# purL (Phosphoribosylformylglycinamidine synthase subunit PurL), Akkermansia muciniphila [B2UP02]

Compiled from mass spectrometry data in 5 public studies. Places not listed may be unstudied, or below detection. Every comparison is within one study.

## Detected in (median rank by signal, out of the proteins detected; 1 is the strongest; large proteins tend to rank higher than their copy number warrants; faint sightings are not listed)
cultured cells [#320 of 1400 (3 studies, 220 to 980)]
feces (Mus musculus with Bacteroides caecimuris with Akkermansia muciniphila) [#1800 of 3900 (1 study)]

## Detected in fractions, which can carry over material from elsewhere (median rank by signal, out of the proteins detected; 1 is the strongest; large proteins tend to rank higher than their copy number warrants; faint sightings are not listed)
cultured cells, EV-free supernatant [#120 of 1000 (1 study)]
cultured cells, extracellular vesicles [#290 of 1200 (1 study)]

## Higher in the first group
added Akkermansia muciniphila vs Bacteroides caecimuris alone, in control mice [feces of gnotobiotic mice colonized with Bacteroides caecimuris]: quantified only in wild type, +Akkermansia (n=6)
added Akkermansia muciniphila vs Bacteroides caecimuris alone, in Hsp60-deleted mice [feces of gnotobiotic mice colonized with Bacteroides caecimuris]: quantified only in Hsp60 deletion, +Akkermansia (n=6)

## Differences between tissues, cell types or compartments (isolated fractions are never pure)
extracellular vesicles vs EV-free supernatant [secreted fractions of Akkermansia muciniphila culture medium]: 4.9× lower (n=3)